Title: Gallus gallus HRAS – GTPase HRas

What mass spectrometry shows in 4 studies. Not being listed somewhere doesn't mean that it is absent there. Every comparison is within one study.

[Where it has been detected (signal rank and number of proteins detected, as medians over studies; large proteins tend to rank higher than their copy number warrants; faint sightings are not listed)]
brain | #1200 of 6300 (1 study)
liver | #1800 of 5300 (1 study)
midbrain | #3000 of 5800 (1 study)

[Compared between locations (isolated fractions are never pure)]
migrasomes (collagen) vs cell body — Gallus gallus embryo cells — 2.2× higher (n=3)